# LMTK3 – Serine/threonine-protein kinase LMTK3, Homo sapiens [Q96Q04]

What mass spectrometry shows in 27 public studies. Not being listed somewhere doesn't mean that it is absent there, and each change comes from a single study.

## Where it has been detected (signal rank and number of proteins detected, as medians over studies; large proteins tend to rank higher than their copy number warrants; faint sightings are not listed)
- prefrontal cortex [rank 2100 of 8500 (1 study)]
- motor cortex [rank 1500 of 3000 (1 study)]
- iPSC-derived neural cells [rank 2700 of 8300 (1 study)]
- brain organoids (Homo sapiens with Oropouche virus) [rank 2300 of 5200 (1 study)]
- white matter [rank 2700 of 6900 (1 study)]
- induced neurons [rank 2900 of 8000 (2 studies, 2300 to 3500)]
- perirhinal cortex [rank 2400 of 4900 (1 study)]
- CA1 region of hippocampus [rank 2500 of 5300 (1 study)]
- entorhinal cortex [rank 2500 of 4800 (1 study)]
- cortical organoids [rank 2700 of 5400 (2 studies, 2500 to 3000)]
- hippocampus [rank 2800 of 4800 (3 studies, 2300 to 2900)]
- cerebral cortex [rank 3100 of 5500 (1 study)]
- temporal cortex [rank 3100 of 4800 (2 studies, 2900 to 3300)]
- dentate gyrus [rank 3100 of 4900 (1 study)]
- iPSC-derived dopaminergic neurons [rank 4300 of 8800 (1 study)]
- iPSC-derived cortical neurons [rank 3100 of 4600 (1 study)]
- iPSC-derived neurons [rank 4100 of 7500 (2 studies, 3800 to 4300)]
- iPSC-derived neuronal cells [rank 4300 of 7600 (1 study)]
- cerebral organoids [rank 4400 of 7800 (1 study)]

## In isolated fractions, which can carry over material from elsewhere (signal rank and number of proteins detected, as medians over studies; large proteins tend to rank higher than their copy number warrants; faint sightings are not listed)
- angular gyrus, sarkosyl-insoluble fraction [rank 1200 of 7500 (1 study)]

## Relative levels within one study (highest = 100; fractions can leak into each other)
- COG-LL-355h cells 100, REH cells 41, MHH-CALL-4 cells 21, PF-382 cells 15, down to TALL-104 cells 7

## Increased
- cortical organoids (IDMA medium) vs undifferentiated iPSCs [10-week cortical organoids differentiated from human induced pluripotent stem cells vs human induced pluripotent stem cells (UCLiOO017-A-1 line)]: quantified only in IDMA organoid (n=3)
- cortical organoids (BrainPhys medium) vs undifferentiated iPSCs [10-week cortical organoids differentiated from human induced pluripotent stem cells vs human induced pluripotent stem cells (UCLiOO017-A-1 line)]: quantified only in BrainPhys organoid (n=3)
- 14 days of differentiation (PBS) vs undifferentiated [human neural stem cells differentiated in culture for 14 days vs human neural stem cells in culture]: quantified only in PBS (n=3)
- Ngn2-induced neurons (18 days) vs hiPSCs [human hiPSC-derived Ngn2-induced neurons vs human hiPSCs]: 34x (n=2)
- day 1 vs day 0 of neuronal differentiation [H9 human embryonic stem cells differentiating into induced neurons by NGN2 induction]: 1.3x (n=2)
- day 8 vs day 0 of neuronal differentiation [H9 human embryonic stem cells differentiating into induced neurons by NGN2 induction]: 2.7x (n=2)
- day 10 vs day 0 of neuronal differentiation [H9 human embryonic stem cells differentiating into induced neurons by NGN2 induction]: 4.4x (n=2)
- day 12 vs day 0 of neuronal differentiation [H9 human embryonic stem cells differentiating into induced neurons by NGN2 induction]: 5.2x (n=2)
- 9 days of differentiation vs undifferentiated iPSCs [human iPSC-derived NGN2-induced glial-free excitatory neurons (igNeurons) differentiated from iPSCs]: quantified only in Day 9 (n=3)
- day 40 neurons vs undifferentiated iPSCs [human iPSC-derived NGN2-induced glial-free excitatory neurons (igNeurons) differentiated from iPSCs]: quantified only in Day 40 (n=3)
- day 7 of neuronal induction vs undifferentiated iPSCs [human iPSC-derived cells carrying doxycycline-inducible NGN2, cultured feeder-free]: quantified only in Day 7 neurons (n=3)
- day 14 of neuronal induction vs undifferentiated iPSCs [human iPSC-derived cells carrying doxycycline-inducible NGN2, cultured feeder-free]: quantified only in Day 14 neurons (n=3)
- day 7 of neuronal differentiation vs undifferentiated iPSCs [human KOLF2.1J iPSCs differentiated into neurons in culture]: quantified only in day 7 (n=5)
- day 10 of neuronal differentiation vs undifferentiated iPSCs [human KOLF2.1J iPSCs differentiated into neurons in culture]: quantified only in day 10 (n=5)
- day 14 of neuronal differentiation vs undifferentiated iPSCs [human KOLF2.1J iPSCs differentiated into neurons in culture]: quantified only in day 14 (n=5)
- day 21 of neuronal differentiation vs undifferentiated iPSCs [human KOLF2.1J iPSCs differentiated into neurons in culture]: quantified only in day 21 (n=5)
- day 28 of neuronal differentiation vs undifferentiated iPSCs [human KOLF2.1J iPSCs differentiated into neurons in culture]: quantified only in day 28 (n=5)

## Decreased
- day 2 vs day 0 of neuronal differentiation [H9 human embryonic stem cells differentiating into induced neurons by NGN2 induction]: 1.4x (n=2)
- day 4 vs day 0 of neuronal differentiation [H9 human embryonic stem cells differentiating into induced neurons by NGN2 induction]: 2.1x (n=2)
- H1N1 (MOI 5, 5 days) vs mock infection [human iPSC-derived (KOLF2.1J) neurons differentiated for 21 days]: 1.7x (n=3)